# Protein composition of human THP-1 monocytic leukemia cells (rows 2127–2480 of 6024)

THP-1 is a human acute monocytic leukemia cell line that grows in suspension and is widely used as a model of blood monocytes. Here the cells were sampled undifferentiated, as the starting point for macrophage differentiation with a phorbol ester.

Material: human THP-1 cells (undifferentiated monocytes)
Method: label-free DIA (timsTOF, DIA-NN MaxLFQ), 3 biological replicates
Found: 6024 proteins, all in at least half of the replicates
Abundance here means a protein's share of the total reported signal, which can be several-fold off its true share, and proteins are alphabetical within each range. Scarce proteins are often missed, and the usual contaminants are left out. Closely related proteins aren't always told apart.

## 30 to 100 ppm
Alpha- and gamma-adaptin-binding protein p34 (AAGAB)
ATP-binding cassette sub-family F member 3 (ABCF3)
Palmitoyl-protein thioesterase ABHD10, mitochondrial (ABHD10)
Phosphatidylserine lipase ABHD16A (ABHD16A)
Short-chain specific acyl-CoA dehydrogenase, mitochondrial (ACADS)
Golgi resident protein GCP60 (ACBD3)
Cytoplasmic aconitate hydratase (ACO1)
Acyl-coenzyme A thioesterase 8 (ACOT8)
Alpha-adducin (ADD1)
Adipose-secreted signaling protein (ADISSP)
Activity-dependent neuroprotector homeobox protein (ADNP)
Protein argonaute-2 (AGO2)
Protein ELYS (AHCTF1)
Allograft inflammatory factor 1 (AIF1)
A-kinase anchor protein 1, mitochondrial (AKAP1)
A-kinase anchor protein 8-like (AKAP8L)
Ankyrin repeat and KH domain-containing protein 1 (ANKHD1)
AP-3 complex subunit sigma-1 (AP3S1)
Apoptotic protease-activating factor 1 (APAF1)
Apolipoprotein B receptor (APOBR)
ADP-ribosylation factor GTPase-activating protein 1 (ARFGAP1)
ADP-ribosylation factor GTPase-activating protein 3 (ARFGAP3)
Arfaptin-1 (ARFIP1)
Rho GTPase-activating protein 9 (ARHGAP9)
Rho guanine nucleotide exchange factor 18 (ARHGEF18)
Rho guanine nucleotide exchange factor 7 (ARHGEF7)
AT-rich interactive domain-containing protein 1A (ARID1A)
E3 ubiquitin-protein ligase ARIH1 (ARIH1)
cAMP-regulated phosphoprotein 19 (ARPP19)
Ankyrin repeat and SOCS box protein 6 (ASB6)
Set1/Ash2 histone methyltransferase complex subunit ASH2 (ASH2L)
Cyclic AMP-dependent transcription factor ATF-6 beta (ATF6B)
Atlastin-2 (ATL2)
Plasma membrane calcium-transporting ATPase 4 (ATP2B4)
Branched-chain-amino-acid aminotransferase, cytosolic (BCAT1)
BRCA2 and CDKN1A-interacting protein (BCCIP)
2-oxoisovalerate dehydrogenase subunit alpha, mitochondrial (BCKDHA)
2-oxoisovalerate dehydrogenase subunit beta, mitochondrial (BCKDHB)
B-cell CLL/lymphoma 7 protein family member C (BCL7C)
Ribosome biogenesis protein BRX1 homolog (BRIX1)
F-actin-capping protein subunit alpha-2 (CAPZA2)
Calcium-regulated heat-stable protein 1 (CARHSP1)
Coiled-coil domain-containing protein 12 (CCDC12)
Coiled-coil domain-containing protein 124 (CCDC124)
Coiled-coil domain-containing protein 43 (CCDC43)
Coiled-coil domain-containing protein 9 (CCDC9)
Copper chaperone for superoxide dismutase (CCS)
CD2 antigen cytoplasmic tail-binding protein 2 (CD2BP2)
HLA class II histocompatibility antigen gamma chain (CD74)
CD82 antigen (CD82)
CD99 antigen (CD99)
Translation initiation factor eIF2 assembly protein (CDC123)
Pre-mRNA-processing factor 17 (CDC40)
CDK5 regulatory subunit-associated protein 3 (CDK5RAP3)
Cyclic GMP-AMP synthase (CGAS)
Protein cholesin (CHLSN)
Charged multivesicular body protein 4a (CHMP4A)
Charged multivesicular body protein 6 (CHMP6)
CDGSH iron-sulfur domain-containing protein 1 (CISD1)
C-type lectin domain family 11 member A (CLEC11A)
Lipid scramblase CLPTM1L (CLPTM1L)
CCHC-type zinc finger nucleic acid binding protein (CNBP)
Cytochrome c oxidase assembly factor 6 homolog (COA6)
COP9 signalosome complex subunit 3 (COPS3)
COP9 signalosome complex subunit 8 (COPS8)
Ubiquinone biosynthesis protein COQ9, mitochondrial (COQ9)
Copine-3 (CPNE3)
Cleavage and polyadenylation specificity factor subunit 1 (CPSF1)
Carnitine O-palmitoyltransferase 2, mitochondrial (CPT2)
Quinone oxidoreductase (CRYZ)
Cleavage stimulation factor subunit 2 tau variant (CSTF2T)
CTD small phosphatase-like protein 2 (CTDSPL2)
Cullin-1 (CUL1)
Cytochrome b5 (CYB5A)
Cytochrome P450 20A1 (CYP20A1)
Dachshund homolog 1 (DACH1)
Lariat debranching enzyme (DBR1)
Lipoamide acyltransferase component of branched-chain alpha-keto acid dehydrogenase complex, mitochondrial (DBT)
DDB1- and CUL4-associated factor 7 (DCAF7)
DDB1- and CUL4-associated factor 8 (DCAF8)
Dynactin subunit 1 (DCTN1)
Putative hydrolase DDAH2 (DDAH2)
Probable ATP-dependent RNA helicase DDX20 (DDX20)
Probable ATP-dependent RNA helicase DDX41 (DDX41)
Probable ATP-dependent RNA helicase DDX52 (DDX52)
DNA fragmentation factor subunit alpha (DFFA)
Diacylglycerol kinase zeta (DGKZ)
7-dehydrocholesterol reductase (DHCR7)
Dehydrogenase/reductase SDR family member 4 (DHRS4)
ATP-dependent RNA helicase DHX30 (DHX30)
Death-inducer obliterator 1 (DIDO1)
DnaJ homolog subfamily C member 10 (DNAJC10)
5-hydroxymethyl-dUMP N-hydrolase (DNPH1)
Deoxynucleotidyltransferase terminal-interacting protein 2 (DNTTIP2)
Docking protein 3 (DOK3)
Dolichol-phosphate mannosyltransferase subunit 3 (DPM3)
Dipeptidyl peptidase 9 (DPP9)
tRNA-dihydrouridine(47) synthase [NAD(P)(+)]-like (DUS3L)
Dual specificity protein phosphatase 12 (DUSP12)
Dual specificity protein phosphatase 23 (DUSP23)
Egl nine homolog 1 (EGLN1)
EH domain-containing protein 1 (EHD1)
Peroxisomal bifunctional enzyme (EHHADH)
Eukaryotic translation initiation factor 1A, Y-chromosomal (EIF1AY)
Translation initiation factor eIF2B subunit gamma (EIF2B3)
ETS-related transcription factor Elf-1 (ELF1)
ELMO domain-containing protein 2 (ELMOD2)
Elongator complex protein 3 (ELP3)
ER membrane protein complex subunit 1 (EMC1)
ER membrane protein complex subunit 3 (EMC3)
Echinoderm microtubule-associated protein-like 2 (EML2)
Epidermal growth factor receptor substrate 15 (EPS15)
Epidermal growth factor receptor substrate 15-like 1 (EPS15L1)
Protein EVI2B (EVI2B)
Exocyst complex component 4 (EXOC4)
Exosome complex component 10 (EXOSC10)
Exosome complex component MTR3 (EXOSC6)
Exosome complex component RRP43 (EXOSC8)
Junctional adhesion molecule A (F11R)
FAS-associated factor 2 (FAF2)
Protein FAM50A (FAM50A)
FH1/FH2 domain-containing protein 1 (FHOD1)
Peptidyl-prolyl cis-trans isomerase FKBP8 (FKBP8)
Peptidyl-prolyl cis-trans isomerase FKBP9 (FKBP9)
FAD-dependent oxidoreductase domain-containing protein 1 (FOXRED1)
Protein FRG1 (FRG1)
N-acetylgalactosamine kinase (GALK2)
N-acetylgalactosamine-6-sulfatase (GALNS)
Polypeptide N-acetylgalactosaminyltransferase 2 (GALNT2)
Guanidinoacetate N-methyltransferase (GAMT)
Glutaryl-CoA dehydrogenase, mitochondrial (GCDH)
Gem-associated protein 5 (GEMIN5)
Geranylgeranyl pyrophosphate synthase (GGPS1)
Glomulin (GLMN)
Glutamine synthetase (GLUL)
Mannose-1-phosphate guanylyltransferase catalytic subunit beta (GMPPB)
Golgin subfamily A member 8Q (GOLGA8Q)
Golgi phosphoprotein 3-like (GOLPH3L)
Gephyrin (GPHN)
Transmembrane glycoprotein NMB (GPNMB)
Glutathione S-transferase kappa 1 (GSTK1)
Glutathione S-transferase Mu 1 (GSTM1)
Transcription initiation factor IIB (GTF2B)
General transcription factor 3C polypeptide 1 (GTF3C1)
General transcription factor 3C polypeptide 5 (GTF3C5)
Beta-glucuronidase (GUSB)
HBS1-like protein (HBS1L)
Protein deacetylase HDAC6 (HDAC6)
Haloacid dehalogenase-like hydrolase domain-containing protein 2 (HDHD2)
Heme-binding protein 1 (HEBP1)
Probable helicase with zinc finger domain (HELZ)
Probable E3 ubiquitin-protein ligase HERC4 (HERC4)
Protein HEXIM1 (HEXIM1)
Hepatocyte growth factor-regulated tyrosine kinase substrate (HGS)
3-hydroxyisobutyryl-CoA hydrolase, mitochondrial (HIBCH)
Adenosine 5'-monophosphoramidase HINT2 (HINT2)
Hexokinase-2 (HK2)
HLA class II histocompatibility antigen, DR alpha chain (HLA-DRA)
Porphobilinogen deaminase (HMBS)
Homeobox protein Hox-A10 (HOXA10)
Putative heat shock protein HSP 90-alpha A4 (HSP90AA4P)
Heat shock 70 kDa protein 4L (HSPA4L)
Protein HTATIP2 (HTATIP2)
Huntingtin-interacting protein K (HYPK)
Iron-sulfur cluster assembly factor IBA57, mitochondrial (IBA57)
DNA-binding protein Ikaros (IKZF1)
Insulin receptor substrate 2 (IRS2)
Isochorismatase domain-containing protein 2 (ISOC2)
Pre-mRNA-splicing factor ISY1 homolog (ISY1)
Protein JTB (JTB)
Kinesin light chain 1 (KLC1)
Ragulator complex protein LAMTOR2 (LAMTOR2)
LanC-like protein 2 (LANCL2)
La-related protein 4B (LARP4B)
RNA polymerase-associated protein LEO1 (LEO1)
DNA ligase 3 (LIG3)
LIM and senescent cell antigen-like-containing domain protein 1 (LIMS1)
VIP36-like protein (LMAN2L)
Endoplasmic reticulum junction formation protein lunapark (LNPK)
Alpha-2-macroglobulin receptor-associated protein (LRPAP1)
Leucine-rich repeat-containing protein 57 (LRRC57)
Volume-regulated anion channel subunit LRRC8C (LRRC8C)
U6 snRNA-associated Sm-like protein LSm1 (LSM1)
Leukocyte-specific transcript 1 protein (LST1)
Luc7-like protein 3 (LUC7L3)
Lysosomal-trafficking regulator (LYST)
Protein LZIC (LZIC)
Protein MAK16 homolog (MAK16)
Mitogen-activated protein kinase kinase kinase 7 (MAP3K7)
Mitogen-activated protein kinase 3 (MAPK3)
Melanoma inhibitory activity protein 2 (MIA2)
MICOS complex subunit MIC13 (MICOS13)
Proliferation marker protein Ki-67 (MKI67)
MOB-like protein phocein (MOB4)
Mannose-P-dolichol utilization defect 1 protein (MPDU1)
3-mercaptopyruvate sulfurtransferase (MPST)
Large ribosomal subunit protein uL1m (MRPL1)
Large ribosomal subunit protein uL13m (MRPL13)
Large ribosomal subunit protein uL15m (MRPL15)
Large ribosomal subunit protein uL24m (MRPL24)
Large ribosomal subunit protein bL27m (MRPL27)
Large ribosomal subunit protein mL39 (MRPL39)
Large ribosomal subunit protein mL44 (MRPL44)
Large ribosomal subunit protein mL66 (MRPS18A)
Small ribosomal subunit protein uS2m (MRPS2)
Small ribosomal subunit protein uS3m (MRPS24)
Small ribosomal subunit protein bS1m (MRPS28)
Small ribosomal subunit protein bS6m (MRPS6)
Small ribosomal subunit protein uS7m (MRPS7)
Ribosome-recycling factor, mitochondrial (MRRF)
NAD kinase 2, mitochondrial (NADK2)
Condensin complex subunit 2 (NCAPH)
Protein NDRG3 (NDRG3)
NADH dehydrogenase [ubiquinone] 1 alpha subcomplex subunit 12 (NDUFA12)
NADH dehydrogenase [ubiquinone] 1 alpha subcomplex subunit 7 (NDUFA7)
NADH dehydrogenase [ubiquinone] 1 alpha subcomplex assembly factor 4 (NDUFAF4)
NADH dehydrogenase [ubiquinone] 1 beta subcomplex subunit 9 (NDUFB9)
Serine/threonine-protein kinase Nek7 (NEK7)
Ribosome quality control complex subunit NEMF (NEMF)
Nuclear transcription factor Y subunit beta (NFYB)
Protein Niban 1 (NIBAN1)
60S ribosome subunit biogenesis protein NIP7 homolog (NIP7)
NF-kappa-B-repressing factor (NKRF)
Neurolysin, mitochondrial (NLN)
Nucleolar complex protein 2 homolog (NOC2L)
Nucleolar protein 14 (NOP14)
5'-nucleotidase domain-containing protein 3 (NT5DC3)
NudC domain-containing protein 1 (NUDCD1)
Oxidized purine nucleoside triphosphate hydrolase (NUDT1)
Acyl-coenzyme A diphosphatase NUDT19 (NUDT19)
Bis(5'-nucleosyl)-tetraphosphatase [asymmetrical] (NUDT2)
Diphosphoinositol polyphosphate phosphohydrolase 2 (NUDT4)
Nuclear mitotic apparatus protein 1 (NUMA1)
Nuclear pore complex protein Nup133 (NUP133)
Nuclear RNA export factor 1 (NXF1)
NTF2-related export protein 2 (NXT2)
Dynamin-like GTPase OPA1, mitochondrial (OPA1)
Protein OS-9 (OS9)
Oxysterol-binding protein-related protein 8 (OSBPL8)
Mitochondrial inner membrane protein OXA1L (OXA1L)
Proteasomal ATPase-associated factor 1 (PAAF1)
p21-activated protein kinase-interacting protein 1 (PAK1IP1)
Poly(A) polymerase alpha (PAPOLA)
PCI domain-containing protein 2 (PCID2)
Pericentriolar material 1 protein (PCM1)
Choline-phosphate cytidylyltransferase A (PCYT1A)
Pyruvate dehydrogenase protein X component, mitochondrial (PDHX)
Astrocytic phosphoprotein PEA-15 (PEA15)
PH-interacting protein (PHIP)
Phosphatidylinositol 4-kinase alpha (PI4KA)
Phosphatidylinositol-binding clathrin assembly protein (PICALM)
Phosphatidylinositol 5-phosphate 4-kinase type-2 gamma (PIP4K2C)
Presequence protease, mitochondrial (PITRM1)
Pleckstrin homology domain-containing family O member 2 (PLEKHO2)
Procollagen-lysine,2-oxoglutarate 5-dioxygenase 1 (PLOD1)
Arginine/serine-rich protein PNISR (PNISR)
Pyridoxine-5'-phosphate oxidase (PNPO)
GDP-fucose protein O-fucosyltransferase 1 (POFUT1)
DNA polymerase delta subunit 2 (POLD2)
DNA-directed RNA polymerase I subunit RPA1 (POLR1A)
DNA-directed RNA polymerases I and III subunit RPAC2 (POLR1D)
DNA-directed RNA polymerase II subunit RPB4 (POLR2D)
Protein phosphatase 1B (PPM1B)
Serine/threonine-protein phosphatase 1 regulatory subunit 10 (PPP1R10)
Serine/threonine-protein phosphatase 2A 56 kDa regulatory subunit gamma isoform (PPP2R5C)
Serine/threonine-protein phosphatase 4 regulatory subunit 3A (PPP4R3A)
Protein PRRC1 (PRRC1)
Prostaglandin E synthase 2 (PTGES2)
Parathymosin (PTMS)
Pituitary tumor-transforming gene 1 protein-interacting protein (PTTG1IP)
Pumilio homolog 1 (PUM1)
Transcriptional activator protein Pur-alpha (PURA)
Periodic tryptophan protein 1 homolog (PWP1)
Queuine tRNA-ribosyltransferase catalytic subunit 1 (QTRT1)
Ran-binding protein 6 (RANBP6)
Retinoblastoma-binding protein 5 (RBBP5)
RNA-binding protein 15 (RBM15)
RNA-binding protein 38 (RBM38)
Reticulocalbin-1 (RCN1)
Transcription factor p65 (RELA)
Regulator of G-protein signaling 19 (RGS19)
E3 ubiquitin-protein ligase RNF114 (RNF114)
mRNA-capping enzyme (RNGTT)
Ribonuclease P protein subunit p30 (RPP30)
Regulation of nuclear pre-mRNA domain-containing protein 1A (RPRD1A)
RRP12-like protein (RRP12)
SAP30-binding protein (SAP30BP)
Small COPII coat GTPase SAR1B (SAR1B)
Sec1 family domain-containing protein 1 (SCFD1)
Protein scribble homolog (SCRIB)
Splicing factor 3B subunit 6 (SF3B6)
Signal-induced proliferation-associated protein 1 (SIPA1)
Histone RNA hairpin-binding protein (SLBP)
Neutral amino acid transporter A (SLC1A4)
SAFB-like transcription modulator (SLTM)
Stromal membrane-associated protein 1 (SMAP1)
SWI/SNF-related matrix-associated actin-dependent regulator of chromatin subfamily B member 1 (SMARCB1)
Vacuolar-sorting protein SNF8 (SNF8)
C-Jun-amino-terminal kinase-interacting protein 4 (SPAG9)
Spartin (SPART)
Spectrin alpha chain, non-erythrocytic 1 (SPTAN1)
Spectrin beta chain, non-erythrocytic 1 (SPTBN1)
Serine palmitoyltransferase 1 (SPTLC1)
Signal recognition particle 19 kDa protein (SRP19)
Serine/arginine repetitive matrix protein 1 (SRRM1)
Serine/threonine-protein kinase 38 (STK38)
Surfeit locus protein 6 (SURF6)
Symplekin (SYMPK)
Nesprin-3 (SYNE3)
Synaptogyrin-1 (SYNGR1)
Translational activator of cytochrome c oxidase 1 (TACO1)
Transcription initiation factor TFIID subunit 9 (TAF9)
tRNA (guanosine(18)-2'-O)-methyltransferase TARBP1 (TARBP1)
FAST kinase domain-containing protein 4 (TBRG4)
Treacle protein (TCOF1)
Tudor domain-containing protein 7 (TDRD7)
Telomeric repeat-binding factor 2-interacting protein 1 (TERF2IP)
THO complex subunit 1 (THOC1)
THO complex subunit 5 (THOC5)
Thymocyte nuclear protein 1 (THYN1)
Cytotoxic granule associated RNA binding protein TIA1 (TIA1)
Transmembrane emp24 domain-containing protein 2 (TMED2)
Transmembrane emp24 domain-containing protein 7 (TMED7)
Transmembrane protein 106B (TMEM106B)
Transportin-3 (TNPO3)
TP53-binding protein 1 (TP53BP1)
EKC/KEOPS complex subunit TP53RK (TP53RK)
Elongation factor Ts, mitochondrial (TSFM)
Pre-rRNA-processing protein TSR1 homolog (TSR1)
Twinfilin-2 (TWF2)
Alpha-taxilin (TXLNA)
Thymidylate synthase (TYMS)
Ubiquitin-associated domain-containing protein 2 (UBAC2)
Ubiquitin-conjugating enzyme E2 A (UBE2A)
Ubiquitin-conjugating enzyme E2 G2 (UBE2G2)
Ubiquitin-conjugating enzyme E2 Z (UBE2Z)
Ubiquitin-protein ligase E3A (UBE3A)
Ubiquitin domain-containing protein UBFD1 (UBFD1)
Ubiquitin carboxyl-terminal hydrolase 3 (USP3)
Ubiquitin carboxyl-terminal hydrolase 9X (USP9X)
U3 small nucleolar RNA-associated protein 14 homolog A (UTP14A)
Vesicle-associated membrane protein-associated protein B/C (VAPB)
Vitamin K epoxide reductase complex subunit 1-like protein 1 (VKORC1L1)
Intermembrane lipid transfer protein VPS13C (VPS13C)
WD repeat-containing protein 36 (WDR36)
WD repeat domain phosphoinositide-interacting protein 2 (WIPI2)
Exportin-4 (XPO4)
Protein YIPF4 (YIPF4)
Zinc finger CCCH domain-containing protein 11A (ZC3H11A)
Zinc finger CCCH domain-containing protein 18 (ZC3H18)
Zinc finger CCHC domain-containing protein 8 (ZCCHC8)
DBIRD complex subunit ZNF326 (ZNF326)
NFX1-type zinc finger-containing protein 1 (ZNFX1)
Protein ZNRD2 (ZNRD2)